**APZ42_024398, Licorne in Daphnia magna**

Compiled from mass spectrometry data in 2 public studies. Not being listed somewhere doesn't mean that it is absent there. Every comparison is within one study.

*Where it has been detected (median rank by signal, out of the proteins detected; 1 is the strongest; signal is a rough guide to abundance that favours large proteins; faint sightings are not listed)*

- gut; rank 1400 of 5000 (1 study)
- whole body; rank 1800 of 4400 (1 study)
- whole organism; rank 1500 of 2300 (1 study)